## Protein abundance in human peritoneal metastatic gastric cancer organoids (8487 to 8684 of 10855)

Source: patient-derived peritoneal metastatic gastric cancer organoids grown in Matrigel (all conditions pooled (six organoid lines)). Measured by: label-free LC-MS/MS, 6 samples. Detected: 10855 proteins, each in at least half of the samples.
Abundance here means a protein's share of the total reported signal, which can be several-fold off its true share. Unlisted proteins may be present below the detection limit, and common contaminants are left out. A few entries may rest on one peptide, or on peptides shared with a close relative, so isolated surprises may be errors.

8487. S100A9 – Protein S100-A9 | 4.8 ppm, detected in 4 of 6
8488. MYCN – N-myc proto-oncogene protein | 4.8 ppm, detected in 3 of 6
8489. ATXN7 – Ataxin-7 | 4.8 ppm
8490. RYR1 – Ryanodine receptor 1 | 4.8 ppm
8491. NCOA7 – Nuclear receptor coactivator 7 | 4.8 ppm
8492. SNX16 – Sorting nexin-16 | 4.8 ppm
8493. C16orf87 – UPF0547 protein C16orf87 | 4.8 ppm
8494. WWOX – WW domain-containing oxidoreductase | 4.8 ppm, detected in 4 of 6
8495. CCDC9B – Coiled-coil domain-containing protein 9B | 4.8 ppm, detected in 5 of 6
8496. MYH15 – Myosin-15 | 4.8 ppm, detected in 5 of 6
8497. CCP110 – Centriolar coiled-coil protein of 110 kDa | 4.8 ppm
8498. SLC6A9 – Sodium- and chloride-dependent glycine transporter 1 | 4.8 ppm
8499. DUSP9 – Dual specificity protein phosphatase 9 | 4.8 ppm
8500. HERC6 – Probable E3 ubiquitin-protein ligase HERC6 | 4.8 ppm, detected in 5 of 6
8501. ERCC4 – DNA repair endonuclease XPF | 4.8 ppm
8502. CACHD1 – VWFA and cache domain-containing protein 1 | 4.8 ppm
8503. TANGO6 – Transport and Golgi organization protein 6 homolog | 4.7 ppm
8504. CUL9 – Cullin-9 | 4.7 ppm
8505. TMEM38A – Trimeric intracellular cation channel type A | 4.7 ppm
8506. RPS6KC1 – Ribosomal protein S6 kinase delta-1 | 4.7 ppm
8507. MBNL2 – Muscleblind-like protein 2 | 4.7 ppm
8508. TICAM1 – TIR domain-containing adapter molecule 1 | 4.7 ppm, detected in 5 of 6
8509. MSI1 – RNA-binding protein Musashi homolog 1 | 4.7 ppm, detected in 5 of 6
8510. YY1AP1 – YY1-associated protein 1 | 4.7 ppm
8511. GMFG – Glia maturation factor gamma | 4.7 ppm, detected in 5 of 6
8512. SNX19 – Sorting nexin-19 | 4.7 ppm, detected in 5 of 6
8513. TNFAIP3 – Tumor necrosis factor alpha-induced protein 3 | 4.7 ppm
8514. SSBP4 – Single-stranded DNA-binding protein 4 | 4.7 ppm
8515. PRELP – Prolargin | 4.7 ppm, detected in 5 of 6
8516. TMEM250 – Transmembrane protein 250 | 4.7 ppm, detected in 5 of 6
8517. COL12A1 – Collagen alpha-1(XII) chain | 4.7 ppm
8518. TTC3 – E3 ubiquitin-protein ligase TTC3 | 4.7 ppm
8519. PHF12 – PHD finger protein 12 | 4.7 ppm
8520. SIVA1 – Apoptosis regulatory protein Siva | 4.7 ppm, detected in 4 of 6
8521. TUBE1 – Tubulin epsilon chain | 4.7 ppm
8522. SLC25A51 – Mitochondrial nicotinamide adenine dinucleotide transporter SLC25A51 | 4.7 ppm
8523. RNF135 – E3 ubiquitin-protein ligase RNF135 | 4.7 ppm
8524. PET117 – Protein PET117 homolog, mitochondrial | 4.7 ppm
8525. RNF223 – RING finger protein 223 | 4.7 ppm, detected in 5 of 6
8526. MIB2 – E3 ubiquitin-protein ligase MIB2 | 4.7 ppm
8527. TMEM143 – Transmembrane protein 143 | 4.7 ppm
8528. ABCB11 – Bile salt export pump | 4.7 ppm, detected in 5 of 6
8529. FBXW2 – F-box/WD repeat-containing protein 2 | 4.7 ppm
8530. ANAPC11 – Anaphase-promoting complex subunit 11 | 4.7 ppm
8531. PCDHGC3 – Protocadherin gamma-C3 | 4.7 ppm
8532. ZBTB1 – Zinc finger and BTB domain-containing protein 1 | 4.7 ppm
8533. SPATA13 – Spermatogenesis-associated protein 13 | 4.7 ppm
8534. TCAF2 – TRPM8 channel-associated factor 2 | 4.7 ppm, detected in 5 of 6
8535. SLC25A43 – Solute carrier family 25 member 43 | 4.7 ppm, detected in 5 of 6
8536. PLEKHO2 – Pleckstrin homology domain-containing family O member 2 | 4.7 ppm
8537. SLC45A3 – Solute carrier family 45 member 3 | 4.7 ppm
8538. ALKBH2 – DNA oxidative demethylase ALKBH2 | 4.7 ppm
8539. ALKBH6 – Probable RNA/DNA demethylase ALKBH6 | 4.7 ppm
8540. ACD – Adrenocortical dysplasia protein homolog | 4.6 ppm, detected in 5 of 6
8541. DUSP22 – Dual specificity protein phosphatase 22 | 4.6 ppm
8542. TBC1D1 – TBC1 domain family member 1 | 4.6 ppm
8543. TMEM248 – Transmembrane protein 248 | 4.6 ppm
8544. SLCO2B1 – Solute carrier organic anion transporter family member 2B1 | 4.6 ppm, detected in 5 of 6
8545. EHD3 – EH domain-containing protein 3 | 4.6 ppm, detected in 5 of 6
8546. ROGDI – Protein rogdi homolog | 4.6 ppm
8547. MEP1A – Meprin A subunit alpha | 4.6 ppm, detected in 5 of 6
8548. RAD54L2 – Helicase ARIP4 | 4.6 ppm
8549. TTC29 – Tetratricopeptide repeat protein 29 | 4.6 ppm, detected in 4 of 6
8550. DNAH3 – Dynein axonemal heavy chain 3 | 4.6 ppm, detected in 4 of 6
8551. SLC12A8 – Solute carrier family 12 member 8 | 4.6 ppm
8552. PACC1 – Proton-activated chloride channel | 4.6 ppm
8553. MTSS2 – Protein MTSS 2 | 4.6 ppm
8554. CENPN – Centromere protein N | 4.6 ppm
8555. FMN1 – Formin-1 | 4.6 ppm, detected in 5 of 6
8556. PON1 – Serum paraoxonase/arylesterase 1 | 4.6 ppm
8557. USP27X – Ubiquitin carboxyl-terminal hydrolase 27 | 4.6 ppm, detected in 5 of 6
8558. SMIM10L1 – Small integral membrane protein 10-like protein 1 | 4.6 ppm, detected in 5 of 6
8559. KMT5A – N-lysine methyltransferase KMT5A | 4.6 ppm
8560. GNAZ – Guanine nucleotide-binding protein G(z) subunit alpha | 4.6 ppm, detected in 4 of 6
8561. SMUG1 – Single-strand selective monofunctional uracil DNA glycosylase | 4.6 ppm
8562. BRK1 – Protein BRICK1 | 4.6 ppm
8563. FZD5 – Frizzled-5 | 4.6 ppm
8564. ZNF224 – Zinc finger protein 224 | 4.6 ppm, detected in 5 of 6
8565. JUN – Transcription factor Jun | 4.6 ppm
8566. TBC1D8 – TBC1 domain family member 8 | 4.6 ppm
8567. DEF8 – Differentially expressed in FDCP 8 homolog | 4.6 ppm, detected in 5 of 6
8568. SKIL – Ski-like protein | 4.6 ppm
8569. FKBPL – FK506-binding protein-like | 4.6 ppm
8570. LY6D – Lymphocyte antigen 6D | 4.6 ppm, detected in 4 of 6
8571. FAM193A – Protein FAM193A | 4.6 ppm
8572. ZNF460 – Zinc finger protein 460 | 4.6 ppm, detected in 5 of 6
8573. FBXW4 – F-box/WD repeat-containing protein 4 | 4.6 ppm
8574. JCAD – Junctional cadherin 5-associated protein | 4.6 ppm
8575. HES1 – Transcription factor HES-1 | 4.6 ppm
8576. PLA2G2A – Phospholipase A2, membrane associated | 4.6 ppm, detected in 4 of 6
8577. TCP11L1 – T-complex protein 11-like protein 1 | 4.6 ppm
8578. ELK1 – ETS domain-containing protein Elk-1 | 4.5 ppm
8579. FAIM – Fas apoptotic inhibitory molecule 1 | 4.5 ppm, detected in 5 of 6
8580. NFATC3 – Nuclear factor of activated T-cells, cytoplasmic 3 | 4.5 ppm
8581. TAFAZZIN – Tafazzin | 4.5 ppm
8582. KLK13 – Kallikrein-13 | 4.5 ppm, detected in 3 of 6
8583. BCOR – BCL-6 corepressor | 4.5 ppm
8584. PLCL2 – Inactive phospholipase C-like protein 2 | 4.5 ppm, detected in 5 of 6
8585. CCDC138 – Coiled-coil domain-containing protein 138 | 4.5 ppm, detected in 5 of 6
8586. RHOBTB3 – Rho-related BTB domain-containing protein 3 | 4.5 ppm, detected in 4 of 6
8587. WDR47 – WD repeat-containing protein 47 | 4.5 ppm
8588. IYD – Iodotyrosine deiodinase 1 | 4.5 ppm, detected in 5 of 6
8589. C2orf76 – UPF0538 protein C2orf76 | 4.5 ppm, detected in 4 of 6
8590. FAM221A – Protein FAM221A | 4.5 ppm
8591. NRCAM – Neuronal cell adhesion molecule | 4.5 ppm
8592. POLM – DNA-directed DNA/RNA polymerase mu | 4.5 ppm
8593. CDK17 – Cyclin-dependent kinase 17 | 4.5 ppm
8594. MON1A – Vacuolar fusion protein MON1 homolog A | 4.5 ppm
8595. P2RX7 – P2X purinoceptor 7 | 4.5 ppm, detected in 4 of 6
8596. KLHL36 – Kelch-like protein 36 | 4.5 ppm
8597. RIPOR1 – Rho family-interacting cell polarization regulator 1 | 4.5 ppm
8598. TCTN3 – Tectonic-3 | 4.5 ppm
8599. THBS3 – Thrombospondin-3 | 4.5 ppm
8600. NLRP6 – NACHT, LRR and PYD domains-containing protein 6 | 4.5 ppm, detected in 3 of 6
8601. ABHD18 – Protein ABHD18 | 4.5 ppm
8602. SKP2 – S-phase kinase-associated protein 2 | 4.5 ppm
8603. LCP1 – Plastin-2 | 4.5 ppm, detected in 5 of 6
8604. ZCCHC7 – Zinc finger CCHC domain-containing protein 7 | 4.5 ppm
8605. PNMA6A – Paraneoplastic antigen-like protein 6A | 4.5 ppm, detected in 3 of 6
8606. PPRC1 – Peroxisome proliferator-activated receptor gamma coactivator-related protein 1 | 4.5 ppm, detected in 5 of 6
8607. ZNF813 – Zinc finger protein 813 | 4.5 ppm, detected in 5 of 6
8608. HYCC1 – Hyccin | 4.5 ppm
8609. ZBTB25 – Zinc finger and BTB domain-containing protein 25 | 4.5 ppm, detected in 4 of 6
8610. ABHD17A – Alpha/beta hydrolase domain-containing protein 17A | 4.5 ppm
8611. CD274 – Programmed cell death 1 ligand 1 | 4.5 ppm, detected in 4 of 6
8612. AFF1 – AF4/FMR2 family member 1 | 4.5 ppm
8613. ZBTB2 – Zinc finger and BTB domain-containing protein 2 | 4.5 ppm
8614. KLHL26 – Kelch-like protein 26 | 4.5 ppm
8615. IPP – Actin-binding protein IPP | 4.5 ppm
8616. SPIRE2 – Protein spire homolog 2 | 4.5 ppm, detected in 5 of 6
8617. HECA – Headcase protein homolog | 4.5 ppm
8618. ATXN1 – Ataxin-1 | 4.5 ppm, detected in 5 of 6
8619. PAOX – Peroxisomal N(1)-acetyl-spermine/spermidine oxidase | 4.5 ppm
8620. JRKL – Jerky protein homolog-like | 4.4 ppm
8621. CDR2 – Cerebellar degeneration-related protein 2 | 4.4 ppm
8622. OSMR – Oncostatin-M-specific receptor subunit beta | 4.4 ppm, detected in 5 of 6
8623. RNF34 – E3 ubiquitin-protein ligase RNF34 | 4.4 ppm
8624. ARHGEF35 – Rho guanine nucleotide exchange factor 35 | 4.4 ppm
8625. ADNP2 – Activity-dependent neuroprotector homeobox protein 2 | 4.4 ppm
8626. ZNF146 – Zinc finger protein OZF | 4.4 ppm
8627. CEBPD – CCAAT/enhancer-binding protein delta | 4.4 ppm
8628. SIPA1L2 – Signal-induced proliferation-associated 1-like protein 2 | 4.4 ppm
8629. ZNF335 – Zinc finger protein 335 | 4.4 ppm, detected in 5 of 6
8630. TFE3 – Transcription factor E3 | 4.4 ppm
8631. C9orf50 – Uncharacterized protein C9orf50 | 4.4 ppm, detected in 3 of 6
8632. FBXO33 – F-box only protein 33 | 4.4 ppm
8633. ENTR1 – Endosome-associated-trafficking regulator 1 | 4.4 ppm
8634. SGMS2 – Phosphatidylcholine:ceramide cholinephosphotransferase 2 | 4.4 ppm
8635. MYOM1 – Myomesin-1 | 4.4 ppm
8636. CDKN1A – Cyclin-dependent kinase inhibitor 1 | 4.4 ppm
8637. CDK10 – Cyclin-dependent kinase 10 | 4.4 ppm
8638. GINS2 – DNA replication complex GINS protein PSF2 | 4.4 ppm, detected in 4 of 6
8639. NOL3 – Nucleolar protein 3 | 4.4 ppm
8640. ZCCHC10 – Zinc finger CCHC domain-containing protein 10 | 4.4 ppm
8641. SLC41A3 – Solute carrier family 41 member 3 | 4.4 ppm
8642. FIRRM – FIGNL1-interacting regulator of recombination and mitosis | 4.4 ppm
8643. MZT2A – Mitotic-spindle organizing protein 2A | 4.4 ppm
8644. ADAT2 – tRNA-specific adenosine deaminase 2 | 4.4 ppm
8645. PIP5K1C – Phosphatidylinositol 4-phosphate 5-kinase type-1 gamma | 4.4 ppm
8646. ZDHHC9 – Palmitoyltransferase ZDHHC9 | 4.4 ppm
8647. IFI44L – Interferon-induced protein 44-like | 4.4 ppm
8648. HPS1 – BLOC-3 complex member HPS1 | 4.4 ppm, detected in 5 of 6
8649. AREL1 – Apoptosis-resistant E3 ubiquitin protein ligase 1 | 4.4 ppm
8650. GRB14 – Growth factor receptor-bound protein 14 | 4.4 ppm, detected in 5 of 6
8651. SLC38A9 – Neutral amino acid transporter 9 | 4.4 ppm
8652. GOLT1A – Vesicle transport protein GOT1A | 4.4 ppm, detected in 3 of 6
8653. ZFPM1 – Zinc finger protein ZFPM1 | 4.4 ppm
8654. SYBU – Syntabulin | 4.4 ppm
8655. CACNA2D1 – Voltage-dependent calcium channel subunit alpha-2/delta-1 | 4.4 ppm
8656. C3orf52 | 4.4 ppm
8657. SYT17 – Synaptotagmin-17 | 4.4 ppm, detected in 5 of 6
8658. COL14A1 – Collagen alpha-1(XIV) chain | 4.4 ppm
8659. RSAD1 – Radical S-adenosyl methionine domain-containing protein 1, mitochondrial | 4.4 ppm
8660. TICRR – Treslin | 4.4 ppm
8661. MYSM1 – Deubiquitinase MYSM1 | 4.4 ppm
8662. SLC8B1 – Mitochondrial sodium/calcium exchanger protein | 4.4 ppm, detected in 5 of 6
8663. NCR3LG1 – Natural cytotoxicity triggering receptor 3 ligand 1 | 4.4 ppm, detected in 5 of 6
8664. CFAP418 – Cilia- and flagella-associated protein 418 | 4.4 ppm, detected in 4 of 6
8665. REXO1 – RNA exonuclease 1 homolog | 4.3 ppm
8666. MSANTD7 – Myb/SANT-like DNA-binding domain-containing protein 7 | 4.3 ppm
8667. NHERF4 – Na(+)/H(+) exchange regulatory cofactor NHE-RF4 | 4.3 ppm, detected in 5 of 6
8668. CCNQ – Cyclin-Q | 4.3 ppm
8669. CHST5 – Carbohydrate sulfotransferase 5 | 4.3 ppm
8670. ARMCX5 – Armadillo repeat-containing X-linked protein 5 | 4.3 ppm
8671. SNRNP35 – U11/U12 small nuclear ribonucleoprotein 35 kDa protein | 4.3 ppm
8672. SAGE1 – Sarcoma antigen 1 | 4.3 ppm, detected in 4 of 6
8673. TGFBR3 – Transforming growth factor beta receptor type 3 | 4.3 ppm
8674. LCORL – Ligand-dependent nuclear receptor corepressor-like protein | 4.3 ppm
8675. DGKZ – Diacylglycerol kinase zeta | 4.3 ppm
8676. SLC9A2 – Sodium/hydrogen exchanger 2 | 4.3 ppm
8677. ARHGAP31 – Rho GTPase-activating protein 31 | 4.3 ppm
8678. PLXDC2 – Plexin domain-containing protein 2 | 4.3 ppm, detected in 5 of 6
8679. CENPL – Centromere protein L | 4.3 ppm, detected in 5 of 6
8680. TRPV1 – Transient receptor potential cation channel subfamily V member 1 | 4.3 ppm
8681. MYO1G – Unconventional myosin-Ig | 4.3 ppm, detected in 4 of 6
8682. ZNF532 – Zinc finger protein 532 | 4.3 ppm
8683. LCK – Tyrosine-protein kinase Lck | 4.3 ppm, detected in 3 of 6
8684. CHFR – E3 ubiquitin-protein ligase CHFR | 4.3 ppm